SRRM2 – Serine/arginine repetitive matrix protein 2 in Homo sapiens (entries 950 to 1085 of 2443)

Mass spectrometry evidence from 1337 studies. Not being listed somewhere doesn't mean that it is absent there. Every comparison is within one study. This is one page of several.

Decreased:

human ReNcell neural stem cells differentiated into neurons | day 18 vs day 0 of neuronal induction, 2D culture | 1.7× (n=2)
human SH-SY5Y neuroblastoma cells | retinoic acid in 10% FBS for 6 days vs undifferentiated | 1.6× (n=3)
human SH-SY5Y neuroblastoma cells | retinoic acid in 3% FBS for 6 days vs undifferentiated | 1.5× (n=3)
human WI-38 fibroblast cells | aging vs control | 1.5×

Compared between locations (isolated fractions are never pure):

Homo sapiens | embryonal carcinoma cells vs foreskin fibroblasts | 2.4× higher (n=3)
Homo sapiens | primary adipocytes vs stromal vascular fraction | 2.1× lower (n=7)
archival FFPE triple-negative breast cancer tissue, laser-microdissected cellular neighborhoods | immune-enriched vs tumor-enriched cellular neighborhood | 1.6× lower (n=4)
Homo sapiens CD4+ T cells | nucleus vs cytosol, resting cells | 4.5× higher (n=3)
Homo sapiens CD4+ T cells | membrane/organelle fraction vs cytosol, resting cells | 3.8× higher (n=3)
Homo sapiens cultured cells | nucleus vs cytoplasm in mock-infected cells | 6.4× higher (n=4)
Homo sapiens | cultured fibroblasts vs cultured keratinocytes | 2.7× lower (n=5)
Homo sapiens | embryonic stem cells vs foreskin fibroblasts | 2.6× higher (n=3)
laser-capture microdissected formalin-fixed lung tissue from humans | epithelium overlying fibroblastic foci vs IPF alveoli | 1.9× higher (n=11)
laser-capture microdissected formalin-fixed lung tissue from humans | fibroblastic foci vs IPF alveoli | 7.5× lower (n=12)
Homo sapiens | fibroblasts vs iPSCs | 1.3× lower (n=3)
Homo sapiens | foreskin fibroblasts vs HS980 embryonic stem cells | 1.3× lower (n=3)
Homo sapiens foreskin fibroblasts | nuclear vs cytoplasmic fraction, mock-infected | 17× higher (n=3)
Homo sapiens HEK293F cells | nuclear fraction vs cytoplasmic fraction | 20× higher (n=4)
human HEK293T cells expressing cleavable epitope-tagged REEP5 | microsomes vs cell lysate | 1.4× lower (n=3)
human HEK293T cells expressing cleavable epitope-tagged SEC61b | microsomes vs cell lysate | 1.5× higher (n=3)
Homo sapiens | HepG2 cells vs PH5CH hepatocytes | 1.6× lower (n=3)
Homo sapiens | HLE cells vs PH5CH hepatocytes | 1.6× lower (n=3)
Homo sapiens | HT-29 cells vs iPSCs | 1.3× lower (n=3)
Homo sapiens iPSC-derived cortical neurons | neurites vs somata, wild-type ZNF804A | 2.6× lower (n=5)
sorted cells of the IDH1-mutant astrocytoma-derived line LGG275 after growth factor withdrawal | CD44-negative GLAST-negative oligodendrocyte-like cells vs CD44-positive GLAST-positive astrocyte-like cells | 1.7× higher (n=3)
extracellular vesicles from human MDA-MB-231 breast cancer cells | MoVes vs small EVs | 5× lower (n=3)
Homo sapiens | stroma vs tumor epithelium | 1.8× lower (n=15)
Homo sapiens trophectoderm stem cells | extruded nanovesicles vs whole cell lysate | 24× lower (n=5)

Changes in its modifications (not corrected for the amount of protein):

K1013 acetylation (Q9UQ35): human HAP1 cells | MS-275 (3 µM, 24 h) vs untreated | 1.4× lower (n=3)
K1020 acetylation (Q9UQ35): human HAP1 cells | MS-275 (3 µM, 24 h) vs untreated | 1.4× lower (n=3)
K1186 acetylation (Q9UQ35): human HAP1 cells | MS-275 (3 µM, 24 h) vs untreated | 1.4× lower (n=3)
K1186 acetylation (Q9UQ35): human HAP1 cells | HDAC3 knockout with catalytically inactive HDAC3 vs wild type | 1.5× higher (n=3)
K130 acetylation (Q9UQ35): human HAP1 cells | MS-275 (3 µM, 24 h) vs untreated | 1.4× lower (n=3)
K2602 acetylation (Q9UQ35): human HAP1 cells | MS-275 (3 µM, 24 h) vs untreated | 1.4× higher (n=3)
K2602 acetylation (Q9UQ35): human HAP1 cells | HDAC3 knockout with catalytically inactive HDAC3 vs wild type | 1.6× higher (n=3)
S1008 phosphorylation (Q9UQ35): human BE(2)-C MYCN-amplified neuroblastoma cells | vincristine vs untreated | 2.2× lower (n=3)
S1010 phosphorylation (Q9UQ35): human HaCaT cells | 10% serum (10 min) vs untreated | 9.6× lower (n=4)
S1012 phosphorylation (Q9UQ35): human OVCAR-8 ovarian cancer cells | brigatinib (2.5 µM, 24 h) vs untreated | 1.9× higher (n=3)
S1014 phosphorylation (Q9UQ35): human 59M ovarian cancer cells | CT45 siRNA vs control siRNA, carboplatin | 1.9× lower (n=4)
S1014 phosphorylation (Q9UQ35): human coronary artery endothelial cells in culture | VEGFA (5 min) vs untreated | 6.2× higher (n=4)
S1014 phosphorylation (Q9UQ35): human H1975 lung adenocarcinoma cells | osimertinib-resistant AZR3 vs sensitive parental, both treated with 50 nM osimertinib for 1 h | 2.1× lower (n=3)
S1014 phosphorylation (Q9UQ35): human H1975 lung adenocarcinoma cells | osimertinib-resistant AZR4 vs sensitive parental, both treated with 50 nM osimertinib for 1 h | 2× lower (n=3)
S1014 phosphorylation (Q9UQ35): human foreskin fibroblast HFF-1 cells | monkeypox virus infection (24 h) vs mock | 2.5× higher (n=5)
S1014 phosphorylation (Q9UQ35): human Jurkat T cells | activation for 6 h vs unstimulated | 3.2× higher (n=3)
S1014 phosphorylation (Q9UQ35): human RPE1 epithelial cells | DYRK1B-SFB overexpression (doxycycline, 36 h) vs DYRK1B control line | 1.6× lower (n=2)
S1014 phosphorylation (Q9UQ35): human SH-SY5Y neuroblastoma cells, serum-starved for 4 h | insulin (10 nM, 15 min) vs unstimulated | 1.8× lower (n=5)
S1014 phosphorylation (Q9UQ35): human pluripotent stem cells differentiating into cerebral organoids | 4 days vs 0 min of differentiation | 1.7× lower (n=4)
S1014 phosphorylation (Q9UQ35): human pluripotent stem cells differentiating into cerebral organoids | 8 days vs 0 min of differentiation | 1.5× lower (n=4)
S1014 phosphorylation (Q9UQ35): human SW-480 colorectal adenocarcinoma cells | LB-100 (4 µM, 12 h) vs untreated | 1.9× lower (n=4)
S1014 phosphorylation (Q9UQ35): CMAS knockout THP-1 macrophages stimulated with LPS | lipid-tethered Siglec-9 glycopolypeptide vs vehicle, both with LPS for 5 min | 1.6× lower (n=3)
S1028 phosphorylation (Q9UQ35): human MM.1S multiple myeloma cells | 18 nM carfilzomib (24 h) vs DMSO | 6.6× higher (n=3)
S1028 phosphorylation (Q9UQ35): human OVCAR5 ovarian cancer cells | cisplatin for 24 h vs untreated, V5-CT45 cells | 2.4× lower (n=4)
S1028 phosphorylation (Q9UQ35): human PANC-1 pancreatic carcinoma cells | vvDD-IL2 vaccinia virus infection vs mock | 1.4× higher (n=4)
S1032 phosphorylation (Q9UQ35): human BL-2 Burkitt lymphoma cells | 30 min anti-IgM stimulation vs unstimulated, both with DMSO solvent | 1.4× lower (n=2)
S1054 phosphorylation (Q9UQ35): human PANC-1 pancreatic carcinoma cells | vvDD-IL2 vaccinia virus infection vs mock | 1.5× higher (n=4)
S1064 phosphorylation (Q9UQ35): human DLD-1 cells | 10% serum (10 min) vs untreated | 3.9× lower (n=4)
S1064 phosphorylation (Q9UQ35): human NCI-H358 lung cancer cells | MRTX1257 (24 h) vs DMSO | 1.3× lower (n=4)
S1064 phosphorylation (Q9UQ35): human retinal pigment epithelial cells | okadaic acid vs untreated | 2.1× lower (n=3)
S1064 phosphorylation (Q9UQ35): differentiated human SGBS adipocytes at day 12 | 2 µM rosiglitazone vs solvent control | quantified only in solvent (n=4)
S1064 phosphorylation (Q9UQ35): differentiated human SGBS adipocytes at day 12 vs human SGBS preadipocytes | differentiated adipocytes (solvent) vs preadipocytes | quantified only in solvent (n=4)
S1064 phosphorylation (Q9UQ35): human SW-480 colorectal adenocarcinoma cells | LB-100 (4 µM, 12 h) vs untreated | 1.6× lower (n=4)
S1069 phosphorylation (Q9UQ35): human retinal pigment epithelial cells | okadaic acid vs untreated | 1.9× lower (n=3)
S1069 phosphorylation (Q9UQ35): human SW-480 colorectal adenocarcinoma cells | LB-100 (4 µM, 12 h) vs untreated | 1.7× lower (n=4)
S1072 phosphorylation (Q9UQ35): human MIA PaCa-2 pancreatic cancer cells | MRTX1257 (24 h) vs DMSO | 1.6× higher (n=4)
S1072 phosphorylation (Q9UQ35): human retinal pigment epithelial cells | okadaic acid vs untreated | 1.6× lower (n=3)
S1072 phosphorylation (Q9UQ35): human SW-480 colorectal adenocarcinoma cells | LB-100 (4 µM, 12 h) vs untreated | 2.2× lower (n=4)
S1072 phosphorylation (Q9UQ35): human SW837 colorectal cancer cells | MRTX1257 (24 h) vs DMSO | 1.4× higher (n=4)
S1072 phosphorylation (Q9UQ35): human SW837 colorectal cancer cells | MRTX1257 (72 h) vs DMSO | 4.1× higher (n=4)
S1073 phosphorylation (Q9UQ35): human 59M ovarian cancer cells | CT45 siRNA vs control siRNA, untreated | 2.3× higher (n=4)
S1073 phosphorylation (Q9UQ35): human retinal pigment epithelial cells | okadaic acid vs untreated | 1.8× lower (n=3)
S1073 phosphorylation (Q9UQ35): human RPE-1 retinal pigment epithelial cells | DYRK1A(WT)-SFB overexpression vs parental | 1.7× higher (n=4)
S1073 phosphorylation (Q9UQ35): human RPE-1 retinal pigment epithelial cells | kinase-dead DYRK1A(K188R)-SFB vs wild-type DYRK1A-SFB overexpression | 1.6× lower (n=4)
S1073 phosphorylation (Q9UQ35): human SW837 colorectal cancer cells | MRTX1257 (72 h) vs DMSO | 2× higher (n=4)
S1079 phosphorylation (Q9UQ35): differentiated human SGBS adipocytes at day 12 | 2 µM rosiglitazone vs solvent control | 27× higher (n=4)
S1079 phosphorylation (Q9UQ35): differentiated human SGBS adipocytes at day 12 vs human SGBS preadipocytes | differentiated adipocytes (solvent) vs preadipocytes | 70× lower (n=4)
S1081 phosphorylation (Q9UQ35): human 59M ovarian cancer cells | CT45 siRNA vs control siRNA, untreated | 2.4× higher (n=4)
S1081 phosphorylation (Q9UQ35): human iPSC-derived alveolar epithelial type 2 cells carrying doxycycline-inducible KRAS G12D | doxycycline-induced KRAS G12D vs vehicle | 1.3× higher (n=4)
S1081 phosphorylation (Q9UQ35): differentiated human SGBS adipocytes at day 12 | 2 µM rosiglitazone vs solvent control | 46× higher (n=4)
S1081 phosphorylation (Q9UQ35): differentiated human SGBS adipocytes at day 12 vs human SGBS preadipocytes | differentiated adipocytes (solvent) vs preadipocytes | 110× lower (n=4)
S1083 phosphorylation (Q9UQ35): human retinal pigment epithelial cells | okadaic acid vs untreated | 1.4× lower (n=3)
S1083 phosphorylation (Q9UQ35): human RPE-1 retinal pigment epithelial cells | DYRK1A(WT)-SFB overexpression vs parental | 1.4× higher (n=4)
S1083 phosphorylation (Q9UQ35): human RPE-1 retinal pigment epithelial cells | kinase-dead DYRK1A(K188R)-SFB vs wild-type DYRK1A-SFB overexpression | 1.5× lower (n=4)
S1083 phosphorylation (Q9UQ35): differentiated human SGBS adipocytes at day 12 | 2 µM rosiglitazone vs solvent control | quantified only in rosiglitazone (n=4)
S1083 phosphorylation (Q9UQ35): differentiated human SGBS adipocytes at day 12 vs human SGBS preadipocytes | differentiated adipocytes (solvent) vs preadipocytes | quantified only in preadipocytes (n=4)
S1099 phosphorylation (Q9UQ35): human 59M ovarian cancer cells | CT45 siRNA vs control siRNA, untreated | 1.9× higher (n=4)
S1099 phosphorylation (Q9UQ35): human RPE-1 retinal pigment epithelial cells | kinase-dead DYRK1A(K188R)-SFB vs wild-type DYRK1A-SFB overexpression | 2.1× higher (n=4)
S1099 phosphorylation (Q9UQ35): differentiated human SGBS adipocytes at day 12 vs human SGBS preadipocytes | differentiated adipocytes (solvent) vs preadipocytes | 7.5× lower (n=4)
S1099 phosphorylation (Q9UQ35): human SW-480 colorectal adenocarcinoma cells | LB-100 (4 µM, 12 h) vs untreated | 1.6× lower (n=4)
S1101 phosphorylation (Q9UQ35): human 59M ovarian cancer cells | CT45 siRNA vs control siRNA, untreated | 1.9× higher (n=4)
S1101 phosphorylation (Q9UQ35): human 59M ovarian cancer cells | CT45 siRNA vs control siRNA, carboplatin | 6.8× higher (n=4)
S1101 phosphorylation (Q9UQ35): human foreskin fibroblast HFF-1 cells | monkeypox virus infection (12 h) vs mock | 2.3× higher (n=5)
S1101 phosphorylation (Q9UQ35): human Jurkat T cells | activation for 6 h vs unstimulated | 1.7× lower (n=3)
S1101 phosphorylation (Q9UQ35): differentiated human SGBS adipocytes at day 12 | 2 µM rosiglitazone vs solvent control | 3.9× higher (n=4)
S1101 phosphorylation (Q9UQ35): differentiated human SGBS adipocytes at day 12 vs human SGBS preadipocytes | differentiated adipocytes (solvent) vs preadipocytes | 9.3× lower (n=4)
S1102 phosphorylation (Q9UQ35): differentiated human SGBS adipocytes at day 12 | 2 µM rosiglitazone vs solvent control | 2.7× higher (n=4)
S1102 phosphorylation (Q9UQ35): differentiated human SGBS adipocytes at day 12 vs human SGBS preadipocytes | differentiated adipocytes (solvent) vs preadipocytes | 5.3× lower (n=4)
S1103 phosphorylation (Q9UQ35): human 59M ovarian cancer cells | CT45 siRNA vs control siRNA, untreated | 1.6× higher (n=4)
S1103 phosphorylation (Q9UQ35): human MIA PaCa-2 pancreatic cancer cells | MRTX1257 (24 h) vs DMSO | 1.7× higher (n=4)
S1103 phosphorylation (Q9UQ35): human OVCAR5 ovarian cancer cells | cisplatin for 24 h vs untreated, V5 control cells | 2.3× higher (n=4)
S1103 phosphorylation (Q9UQ35): human OVCAR5 ovarian cancer cells | cisplatin for 24 h vs untreated, V5-CT45 cells | 2.8× higher (n=4)
S1103 phosphorylation (Q9UQ35): human OVCAR-8 ovarian cancer cells | brigatinib (2.5 µM, 24 h) vs untreated | 1.5× higher (n=3)
S1103 phosphorylation (Q9UQ35): human retinal pigment epithelial cells | USP7 inhibitor (4 h) vs untreated | 1.3× lower (n=2)
S1103 phosphorylation (Q9UQ35): human retinal pigment epithelial cells | okadaic acid vs untreated | 1.3× lower (n=3)
S1103 phosphorylation (Q9UQ35): differentiated human SGBS adipocytes at day 12 | 2 µM rosiglitazone vs solvent control | 1.7× higher (n=4)
S1103 phosphorylation (Q9UQ35): differentiated human SGBS adipocytes at day 12 vs human SGBS preadipocytes | differentiated adipocytes (solvent) vs preadipocytes | 3× lower (n=4)
S1110 phosphorylation (Q9UQ35): human Jurkat T cells | activation for 6 h vs unstimulated | 3.3× higher (n=3)
S1110 phosphorylation (Q9UQ35): human OVCAR-8 ovarian cancer cells | brigatinib (2.5 µM, 24 h) vs untreated | 1.5× higher (n=3)
S1110 phosphorylation (Q9UQ35): human SW-480 colorectal adenocarcinoma cells | LB-100 (4 µM, 12 h) vs untreated | 1.7× lower (n=4)
S1112 phosphorylation (Q9UQ35): human 5637 bladder cancer cells | hypoxia and glucose deprivation vs normoxia and glucose-replete | 1.6× higher (n=3)
S1112 phosphorylation (Q9UQ35): human MIA PaCa-2 pancreatic cancer cells | MRTX1257 (24 h) vs DMSO | 1.3× lower (n=4)
S1112 phosphorylation (Q9UQ35): human OVCAR-8 ovarian cancer cells | brigatinib (2.5 µM, 24 h) vs untreated | 1.4× higher (n=3)
S1112 phosphorylation (Q9UQ35): differentiated human SGBS adipocytes at day 12 | 2 µM rosiglitazone vs solvent control | 2.7× lower (n=4)
S1112 phosphorylation (Q9UQ35): differentiated human SGBS adipocytes at day 12 vs human SGBS preadipocytes | differentiated adipocytes (solvent) vs preadipocytes | 1.5× higher (n=4)
S1112 phosphorylation (Q9UQ35): human SW837 colorectal cancer cells | MRTX1257 (72 h) vs DMSO | 1.5× higher (n=4)
S1124 phosphorylation (Q9UQ35): human NCI-H358 lung cancer cells | MRTX1257 (24 h) vs DMSO | 1.4× higher (n=4)
S1124 phosphorylation (Q9UQ35): human Jurkat T cells | activation for 15 min vs unstimulated | 2.7× higher (n=3)
S1124 phosphorylation (Q9UQ35): human Jurkat T cells | activation for 6 h vs unstimulated | 2.2× higher (n=3)
S1124 phosphorylation (Q9UQ35): human Jurkat T cells | activation for 18 h vs unstimulated | 1.5× higher (n=3)
S1124 phosphorylation (Q9UQ35): human OVCAR5 ovarian cancer cells | cisplatin for 24 h vs untreated, V5-CT45 cells | 1.7× lower (n=4)
S1124 phosphorylation (Q9UQ35): human RPE1 epithelial cells | DYRK1B-SFB overexpression (doxycycline, 36 h) vs DYRK1B control line | 1.4× higher (n=2)
S1124 phosphorylation (Q9UQ35): human RPE-1 retinal pigment epithelial cells | DYRK1A(WT)-SFB overexpression vs parental | 1.4× higher (n=4)
S1124 phosphorylation (Q9UQ35): human RPE-1 retinal pigment epithelial cells | kinase-dead DYRK1A(K188R)-SFB vs wild-type DYRK1A-SFB overexpression | 1.5× lower (n=4)
S1124 phosphorylation (Q9UQ35): differentiated human SGBS adipocytes at day 12 | 2 µM rosiglitazone vs solvent control | 2× higher (n=4)
S1124 phosphorylation (Q9UQ35): differentiated human SGBS adipocytes at day 12 vs human SGBS preadipocytes | differentiated adipocytes (solvent) vs preadipocytes | 4.4× lower (n=4)
S1129 phosphorylation (Q9UQ35): human retinal pigment epithelial cells | okadaic acid vs untreated | 1.3× lower (n=3)
S1132 phosphorylation (Q9UQ35): human 59M ovarian cancer cells | CT45 siRNA vs control siRNA, carboplatin | 14× lower (n=4)
S1132 phosphorylation (Q9UQ35): human DLD-1 cells | 10% serum (10 min) vs untreated | 2.8× lower (n=4)
S1132 phosphorylation (Q9UQ35): human HepG2 cells | 10% serum (10 min) vs untreated | 3.1× lower (n=4)
S1132 phosphorylation (Q9UQ35): human Jurkat T cells | activation for 15 min vs unstimulated | 3.4× higher (n=3)
S1132 phosphorylation (Q9UQ35): human Jurkat T cells | activation for 6 h vs unstimulated | 4.5× higher (n=3)
S1132 phosphorylation (Q9UQ35): human Jurkat T cells | activation for 18 h vs unstimulated | 4.3× higher (n=3)
S1132 phosphorylation (Q9UQ35): differentiated human SGBS adipocytes at day 12 | 2 µM rosiglitazone vs solvent control | 3.6× higher (n=4)
S1132 phosphorylation (Q9UQ35): differentiated human SGBS adipocytes at day 12 vs human SGBS preadipocytes | differentiated adipocytes (solvent) vs preadipocytes | 47× lower (n=4)
S1132 phosphorylation (Q9UQ35): human SW-480 colorectal adenocarcinoma cells | LB-100 (4 µM, 12 h) vs untreated | 1.7× lower (n=4)
S1152 phosphorylation (Q9UQ35): human ACHN kidney cancer cells with RICTOR shRNA vs human ACHN kidney cancer cells with scrambled shRNA | RICTOR shRNA vs scrambled shRNA, both not irradiated | 5.1× higher (n=4)
S1152 phosphorylation (Q9UQ35): human BL-2 Burkitt lymphoma cells | 30 min anti-IgM stimulation vs unstimulated, both with DMSO solvent | 1.7× lower (n=2)